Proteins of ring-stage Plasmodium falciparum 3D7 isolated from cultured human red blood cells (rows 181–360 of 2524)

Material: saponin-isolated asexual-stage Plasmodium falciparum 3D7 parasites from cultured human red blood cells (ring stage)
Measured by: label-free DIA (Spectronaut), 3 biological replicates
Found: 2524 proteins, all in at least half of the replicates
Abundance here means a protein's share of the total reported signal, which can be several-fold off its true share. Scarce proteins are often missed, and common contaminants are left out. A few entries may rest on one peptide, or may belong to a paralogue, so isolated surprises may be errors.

PF3D7_1460300 (60S ribosomal protein L29, putative) [transcript=PF3D7_1460300.1]: 590 ppm; PF3D7_1109900 (60S ribosomal protein L36) [transcript=PF3D7_1109900.1]: 580 ppm; PF3D7_1310600 (ras-related protein Rab-5B) [transcript=PF3D7_1310600.1]: 580 ppm; PF3D7_1372000 (Plasmodium exported protein (PHISTa), unknown function) [transcript=PF3D7_1372000.1]: 570 ppm; PF3D7_1229300 (conserved Plasmodium protein, unknown function) [transcript=PF3D7_1229300.1]: 570 ppm; RAP1A (Ras-related protein Rap-1A) [P62834] from Homo sapiens: 560 ppm; PF3D7_1464700 (ATP synthase (C/AC39) subunit, putative) [transcript=PF3D7_1464700.1]: 560 ppm; PF3D7_0424600 (Plasmodium exported protein (PHISTb), unknown function) [transcript=PF3D7_0424600.1]: 560 ppm; PF3D7_1320600 (ras-related protein Rab-11A) [transcript=PF3D7_1320600.1]: 560 ppm; FLOT2 (Flotillin-2) [Q14254] from Homo sapiens: 550 ppm; HSPA7 (Putative heat shock 70 kDa protein 7) [P48741] from Homo sapiens: 550 ppm; PF3D7_1341200 (60S ribosomal protein L18, putative) [transcript=PF3D7_1341200.1]: 550 ppm; PF3D7_1438900 (thioredoxin peroxidase 1) [transcript=PF3D7_1438900.1]: 550 ppm; PF3D7_0608500 (proteasome subunit alpha type-2, putative) [transcript=PF3D7_0608500.1]: 550 ppm; PF3D7_1002900 (conserved Plasmodium protein, unknown function) [transcript=PF3D7_1002900.1]: 540 ppm; PF3D7_1346100 (protein transport protein SEC61 subunit alpha) [transcript=PF3D7_1346100.1]: 540 ppm; PF3D7_1450500 (conserved Plasmodium protein, unknown function) [transcript=PF3D7_1450500.1]: 540 ppm; PF3D7_1004000 (60S ribosomal protein L13, putative) [transcript=PF3D7_1004000.1]: 540 ppm; RAB11A/RAB11B (Ras-related protein Rab-11A) [P62491] from Homo sapiens: 540 ppm; PF3D7_1145400 (dynamin-like protein) [transcript=PF3D7_1145400.1]: 530 ppm; PF3D7_1008400 (26S protease regulatory subunit 4, putative) [transcript=PF3D7_1008400.1]: 520 ppm; PF3D7_0311500 (conserved protein, unknown function) [transcript=PF3D7_0311500.1]: 520 ppm; TPM1 (Tropomyosin alpha-1 chain) [B7Z596] from Homo sapiens: 510 ppm; PF3D7_0920800 (inosine-5'-monophosphate dehydrogenase) [transcript=PF3D7_0920800.1]: 510 ppm; PF3D7_1007900 (eukaryotic translation initiation factor 3 subunit D, putative) [transcript=PF3D7_1007900.1]: 510 ppm; PF3D7_1407100 (rRNA 2'-O-methyltransferase fibrillarin, putative) [transcript=PF3D7_1407100.1]: 510 ppm; PF3D7_1129100 (parasitophorous vacuolar protein 1) [transcript=PF3D7_1129100.1]: 500 ppm; PF3D7_1022400 (serine/arginine-rich splicing factor 4) [transcript=PF3D7_1022400.1]: 500 ppm; GAPDH (Glyceraldehyde-3-phosphate dehydrogenase) [P04406] from Homo sapiens: 500 ppm.
PF3D7_0515700 (glideosome-associated protein 40, putative) [transcript=PF3D7_0515700.1]: 500 ppm; PF3D7_1335100 (merozoite surface protein 7) [transcript=PF3D7_1335100.1]: 500 ppm; PF3D7_1136500 (casein kinase 1) [transcript=PF3D7_1136500.1]: 500 ppm; PF3D7_0905400 (high molecular weight rhoptry protein 3) [transcript=PF3D7_0905400.1]: 500 ppm; PF3D7_0709000 (chloroquine resistance transporter) [transcript=PF3D7_0709000.1]: 490 ppm; CSNK2A1/CSNK2A3 (Casein kinase II subunit alpha) [P68400] from Homo sapiens: 490 ppm; PF3D7_1104400 (thioredoxin-like mero protein) [transcript=PF3D7_1104400.1]: 480 ppm; PF3D7_0729900 (dynein heavy chain, putative) [transcript=PF3D7_0729900.1]: 480 ppm; PF3D7_1135900 (3-oxo-5-alpha-steroid 4-dehydrogenase, putative) [transcript=PF3D7_1135900.1]: 480 ppm; PF3D7_0805200 (gamete release protein, putative) [transcript=PF3D7_0805200.1]: 480 ppm; SELENBP1 (Methanethiol oxidase) [Q13228] from Homo sapiens: 470 ppm; FLOT1 (Flotillin-1) [O75955] from Homo sapiens: 470 ppm; PF3D7_1134100 (protein disulfide isomerase) [transcript=PF3D7_1134100.1]: 470 ppm; PF3D7_0416800 (small GTP-binding protein sar1) [transcript=PF3D7_0416800.1]: 470 ppm; PF3D7_1441400 (FACT complex subunit SSRP1, putative) [transcript=PF3D7_1441400.1]: 470 ppm; PF3D7_1204300 (eukaryotic translation initiation factor 5A) [transcript=PF3D7_1204300.1]: 460 ppm; CAPNS1 (Calpain small subunit 1) [P04632] from Homo sapiens: 460 ppm; PF3D7_0932200 (profilin) [transcript=PF3D7_0932200.1]: 450 ppm; PF3D7_0402000 (Plasmodium exported protein (PHISTa), unknown function) [transcript=PF3D7_0402000.1]: 450 ppm; PF3D7_1029600 (adenosine deaminase) [transcript=PF3D7_1029600.1]: 450 ppm; PF3D7_1432800 (HP12 protein homolog, putative) [transcript=PF3D7_1432800.1]: 450 ppm; PF3D7_1338200 (60S ribosomal protein L6, putative) [transcript=PF3D7_1338200.1]: 450 ppm; PF3D7_1149200 (ring-infected erythrocyte surface antigen) [transcript=PF3D7_1149200.1]: 450 ppm; AHNAK2 (Protein AHNAK2) [Q8IVF2] from Homo sapiens: 450 ppm; PF3D7_1304500 (small heat shock protein, putative) [transcript=PF3D7_1304500.1]: 440 ppm; PF3D7_0316800 (40S ribosomal protein S15A, putative) [transcript=PF3D7_0316800.1]: 440 ppm; PF3D7_1142600 (60S ribosomal protein L35ae, putative) [transcript=PF3D7_1142600.1]: 440 ppm; PF3D7_1128000 (conserved Plasmodium protein, unknown function) [transcript=PF3D7_1128000.1]: 440 ppm; PF3D7_0508000 (6-cysteine protein) [transcript=PF3D7_0508000.1]: 440 ppm.
PF3D7_0306800 (T-complex protein 1 subunit beta) [transcript=PF3D7_0306800.1]: 430 ppm; PF3D7_1460700 (60S ribosomal protein L27) [transcript=PF3D7_1460700.1]: 430 ppm; PF3D7_1433500 (DNA topoisomerase 2) [transcript=PF3D7_1433500.1]: 430 ppm; SDCCAG8 (Serologically defined colon cancer antigen 8) [Q86SQ7] from Homo sapiens: 420 ppm; PF3D7_0605900 (long chain polyunsaturated fatty acid elongation enzyme, putative) [transcript=PF3D7_0605900.1]: 420 ppm; PF3D7_0104200 (StAR-related lipid transfer protein) [transcript=PF3D7_0104200.1]: 420 ppm; PF3D7_0419700 (apical merozoite protein) [transcript=PF3D7_0419700.1]: 420 ppm; PF3D7_1427900 (leucine-rich repeat protein) [transcript=PF3D7_1427900.1]: 410 ppm; PF3D7_0520900 (adenosylhomocysteinase) [transcript=PF3D7_0520900.1]: 410 ppm; H2AC21 (Histone H2A type 2-B) [Q8IUE6] from Homo sapiens: 410 ppm; PF3D7_0731500 (erythrocyte binding antigen-175) [transcript=PF3D7_0731500.1]: 410 ppm; PF3D7_1105800 (conserved Apicomplexan protein, unknown function) [transcript=PF3D7_1105800.1]: 400 ppm; PF3D7_1468100 (kelch domain-containing protein, putative) [transcript=PF3D7_1468100.1]: 400 ppm; PF3D7_0108500 (conserved Plasmodium protein, unknown function) [transcript=PF3D7_0108500.1]: 400 ppm; PF3D7_1420700 (surface protein P113) [transcript=PF3D7_1420700.1]: 400 ppm; PF3D7_1136300 (tudor staphylococcal nuclease) [transcript=PF3D7_1136300.1]: 400 ppm; PF3D7_1407900 (plasmepsin I) [transcript=PF3D7_1407900.1]: 400 ppm; PF3D7_0322900 (40S ribosomal protein S3A, putative) [transcript=PF3D7_0322900.1]: 400 ppm; PF3D7_1206200 (eukaryotic translation initiation factor 3 subunit C, putative) [transcript=PF3D7_1206200.1]: 400 ppm; PF3D7_1361900 (proliferating cell nuclear antigen 1) [transcript=PF3D7_1361900.1]: 400 ppm; PF3D7_0708800 (heat shock protein 110) [transcript=PF3D7_0708800.1]: 390 ppm; PF3D7_0913200 (elongation factor 1-beta) [transcript=PF3D7_0913200.1]: 390 ppm; PF3D7_1037300 (ADP/ATP transporter on adenylate translocase) [transcript=PF3D7_1037300.1]: 390 ppm; PF3D7_1461300 (40S ribosomal protein S28e, putative) [transcript=PF3D7_1461300.1]: 390 ppm; PF3D7_1345700 (isocitrate dehydrogenase) [transcript=PF3D7_1345700.1]: 390 ppm; PF3D7_1330400 (ER lumen protein retaining receptor 1, putative, unspecified product) [transcript=PF3D7_1330400.1]: 380 ppm; PF3D7_0919100 (DnaJ protein, putative) [transcript=PF3D7_0919100.1]: 380 ppm; PF3D7_1447000 (40S ribosomal protein S5) [transcript=PF3D7_1447000.1]: 380 ppm; PF3D7_1464600 (serine/threonine protein phosphatase UIS2, putative) [transcript=PF3D7_1464600.1]: 370 ppm.
PF3D7_0213600 (conserved Plasmodium protein, unknown function) [transcript=PF3D7_0213600.1]: 370 ppm; PF3D7_1342000 (40S ribosomal protein S6) [transcript=PF3D7_1342000.1]: 370 ppm; PF3D7_0322400 (regulator of initiation factor 2 (eIF2)) [transcript=PF3D7_0322400.1]: 370 ppm; PF3D7_0306900 (40S ribosomal protein S23, putative) [transcript=PF3D7_0306900.1]: 370 ppm; PF3D7_0731300 (Plasmodium exported protein (PHISTb), unknown function) [transcript=PF3D7_0731300.1]: 370 ppm; PF3D7_0916700 (RNA-binding protein musashi, putative) [transcript=PF3D7_0916700.1]: 360 ppm; S100A6 (Protein S100-A6) [P06703] from Homo sapiens: 360 ppm; PF3D7_0923900 (polyadenylate-binding protein 2, putative) [transcript=PF3D7_0923900.1]: 360 ppm; PF3D7_1120000 (conserved protein, unknown function) [transcript=PF3D7_1120000.1]: 360 ppm; PF3D7_1003800 (U5 small nuclear ribonucleoprotein component, putative) [transcript=PF3D7_1003800.1]: 350 ppm; PF3D7_0914400 (conserved protein, unknown function) [transcript=PF3D7_0914400.1]: 350 ppm; PF3D7_1235700 (ATP synthase subunit beta, mitochondrial) [transcript=PF3D7_1235700.1]: 350 ppm; PF3D7_1003500 (40S ribosomal protein S20e, putative) [transcript=PF3D7_1003500.1]: 350 ppm; PF3D7_1359400 (CUGBP Elav-like family member 1) [transcript=PF3D7_1359400.1]: 350 ppm; PF3D7_0523400 (DnaJ protein, putative) [transcript=PF3D7_0523400.1]: 350 ppm; PF3D7_1120100 (phosphoglycerate mutase, putative) [transcript=PF3D7_1120100.1]: 340 ppm; PF3D7_1033700 (bromodomain protein 1) [transcript=PF3D7_1033700.1]: 340 ppm; NRAS (GTPase NRas) [P01111] from Homo sapiens: 340 ppm; PF3D7_1209200 (U6 snRNA-associated Sm-like protein LSm7, putative) [transcript=PF3D7_1209200.1]: 340 ppm; BCAM (Basal cell adhesion molecule) [P50895] from Homo sapiens: 330 ppm; CD47 (Leukocyte surface antigen CD47) [Q08722] from Homo sapiens: 330 ppm; BSG (Basigin) [P35613] from Homo sapiens: 330 ppm; PF3D7_0803700 (tubulin gamma chain) [transcript=PF3D7_0803700.1]: 330 ppm; GYPC (Glycophorin-C) [P04921] from Homo sapiens: 330 ppm; PF3D7_1229500 (T-complex protein 1 subunit gamma) [transcript=PF3D7_1229500.1]: 330 ppm; PF3D7_1474800 (proteasome subunit alpha type-1, putative) [transcript=PF3D7_1474800.1]: 320 ppm; PF3D7_1331300 (signal peptidase complex catalytic subunit SEC11) [transcript=PF3D7_1331300.1]: 320 ppm; PF3D7_1445900 (ATP-dependent RNA helicase DDX5, putative) [transcript=PF3D7_1445900.1]: 320 ppm; PF3D7_0316700 (protein YOP1, putative) [transcript=PF3D7_0316700.1]: 320 ppm.
PF3D7_0629200 (DnaJ protein, putative) [transcript=PF3D7_0629200.1]: 320 ppm; PF3D7_1130100 (60S ribosomal protein L38) [transcript=PF3D7_1130100.1]: 320 ppm; BLVRB (Flavin reductase (NADPH)) [P30043] from Homo sapiens: 320 ppm; PF3D7_0413600 (26S protease regulatory subunit 6B, putative) [transcript=PF3D7_0413600.1]: 320 ppm; PF3D7_1446600 (centrin-2) [transcript=PF3D7_1446600.1]: 320 ppm; PF3D7_1228600 (merozoite surface protein 9) [transcript=PF3D7_1228600.1]: 320 ppm; PF3D7_1123500 (golgi protein 2) [transcript=PF3D7_1123500.1]: 310 ppm; PF3D7_1107300 (polyadenylate-binding protein-interacting protein 1, putative) [transcript=PF3D7_1107300.1]: 310 ppm; ENO1 (Alpha-enolase) [P06733] from Homo sapiens: 310 ppm; RP2 (Protein XRP2) [O75695] from Homo sapiens: 310 ppm; PF3D7_1323400 (60S ribosomal protein L23) [transcript=PF3D7_1323400.1]: 310 ppm; PF3D7_1402200 (cytochrome c oxidase subunit ApiCOX19, putative) [transcript=PF3D7_1402200.1]: 310 ppm; PF3D7_1424400 (60S ribosomal protein L7-3, putative) [transcript=PF3D7_1424400.1]: 310 ppm; PF3D7_0402100 (Plasmodium exported protein (PHISTb), unknown function) [transcript=PF3D7_0402100.1]: 300 ppm; PF3D7_0810300 (protein phosphatase PPM5, putative) [transcript=PF3D7_0810300.1]: 300 ppm; ATP5F1B (ATP synthase F(1) complex subunit beta, mitochondrial) [P06576] from Homo sapiens: 300 ppm; PF3D7_1124600 (ethanolamine kinase) [transcript=PF3D7_1124600.1]: 300 ppm; PF3D7_1460100 (FYVE and coiled-coil domain-containing protein) [transcript=PF3D7_1460100.1]: 300 ppm; PF3D7_1219100 (clathrin heavy chain, putative) [transcript=PF3D7_1219100.1]: 300 ppm; PF3D7_0605100 (RNA-binding protein, putative) [transcript=PF3D7_0605100.1]: 300 ppm; PF3D7_1365700 (SNARE associated Golgi protein, putative) [transcript=PF3D7_1365700.1]: 290 ppm; PF3D7_0915400 (ATP-dependent 6-phosphofructokinase) [transcript=PF3D7_0915400.1]: 290 ppm; PF3D7_1012900 (autophagy-related protein 18) [transcript=PF3D7_1012900.1]: 290 ppm; LDHB (L-lactate dehydrogenase B chain) [P07195] from Homo sapiens: 290 ppm; PF3D7_0106800 (ras-related protein Rab-5C) [transcript=PF3D7_0106800.1]: 290 ppm; PF3D7_1414800 (small nuclear ribonucleoprotein-associated protein B, putative) [transcript=PF3D7_1414800.1]: 290 ppm; PF3D7_1143400 (translation initiation factor eIF-1A, putative) [transcript=PF3D7_1143400.1]: 290 ppm; PF3D7_0511800 (inositol-3-phosphate synthase) [transcript=PF3D7_0511800.1]: 290 ppm; RAP2B (Ras-related protein Rap-2b) [P61225] from Homo sapiens: 290 ppm.
PF3D7_0210900 (conserved Plasmodium protein, unknown function) [transcript=PF3D7_0210900.1]: 290 ppm; PF3D7_1117300 (conserved protein, unknown function) [transcript=PF3D7_1117300.1]: 290 ppm; PF3D7_1426000 (60S ribosomal protein L21) [transcript=PF3D7_1426000.1]: 290 ppm; PF3D7_0727400 (proteasome subunit alpha type-5, putative) [transcript=PF3D7_0727400.1]: 290 ppm; PF3D7_1108400 (casein kinase 2, alpha subunit) [transcript=PF3D7_1108400.1]: 280 ppm; PF3D7_0532300 (Plasmodium exported protein (PHISTb), unknown function) [transcript=PF3D7_0532300.1]: 280 ppm; PF3D7_1408600 (40S ribosomal protein S8e, putative) [transcript=PF3D7_1408600.1]: 280 ppm; PF3D7_0215700 (DNA-directed RNA polymerase II subunit RPB2, putative) [transcript=PF3D7_0215700.1]: 280 ppm; SMIM1 (Small integral membrane protein 1) [B2RUZ4] from Homo sapiens: 280 ppm; PF3D7_1416100 (protein SEY1, putative) [transcript=PF3D7_1416100.1]: 270 ppm; PF3D7_0814000 (60S ribosomal protein L13-2, putative) [transcript=PF3D7_0814000.1]: 270 ppm; PF3D7_1438100 (translocation protein SEC62, putative) [transcript=PF3D7_1438100.1]: 270 ppm; PF3D7_0501000 (Plasmodium exported protein, unknown function) [transcript=PF3D7_0501000.1]: 270 ppm; PF3D7_1133400 (apical membrane antigen 1) [transcript=PF3D7_1133400.1]: 270 ppm; PF3D7_0728000 (eukaryotic translation initiation factor 2 subunit alpha) [transcript=PF3D7_0728000.1]: 270 ppm; PF3D7_1431700 (60S ribosomal protein L14, putative) [transcript=PF3D7_1431700.1]: 270 ppm; PF3D7_0220000 (liver stage antigen 3) [transcript=PF3D7_0220000.1]: 270 ppm; PF3D7_0415900 (60S ribosomal protein L15, putative) [transcript=PF3D7_0415900.1]: 270 ppm; PF3D7_0302200 (cytoadherence linked asexual protein 3.2) [transcript=PF3D7_0302200.1]: 270 ppm; PF3D7_0806800 (V-type proton ATPase subunit a, putative) [transcript=PF3D7_0806800.1]: 270 ppm; PF3D7_0923000 (DNA-directed RNA polymerase II subunit RPB3, putative) [transcript=PF3D7_0923000.1]: 270 ppm; PF3D7_0423500 (glideosome associated protein with multiple membrane spans 2) [transcript=PF3D7_0423500.1]: 270 ppm; PF3D7_0210700 (syntaxin, Qa-SNARE family) [transcript=PF3D7_0210700.1]: 270 ppm; PF3D7_0608800 (ornithine aminotransferase) [transcript=PF3D7_0608800.1]: 270 ppm; PF3D7_0935900 (ring-exported protein 1) [transcript=PF3D7_0935900.1]: 260 ppm; PF3D7_1223100 (cAMP-dependent protein kinase regulatory subunit) [transcript=PF3D7_1223100.1]: 260 ppm; PF3D7_0817700 (rhoptry neck protein 5) [transcript=PF3D7_0817700.1]: 260 ppm; PF3D7_0708500 (heat shock protein 86 family protein) [transcript=PF3D7_0708500.1]: 260 ppm; PF3D7_1129000 (spermidine synthase) [transcript=PF3D7_1129000.1]: 260 ppm.
PF3D7_1132800 (aquaglyceroporin) [transcript=PF3D7_1132800.1]: 260 ppm; RHOA (Transforming protein RhoA) [P61586] from Homo sapiens: 260 ppm; PF3D7_1407800 (plasmepsin IV) [transcript=PF3D7_1407800.1]: 260 ppm; PF3D7_1364800 (DNA-directed RNA polymerases I, II, and III subunit RPABC1, putative) [transcript=PF3D7_1364800.1]: 260 ppm; PF3D7_0106300 (calcium-transporting ATPase) [transcript=PF3D7_0106300.1]: 250 ppm; PF3D7_1366900 (conserved protein, unknown function) [transcript=PF3D7_1366900.1]: 250 ppm.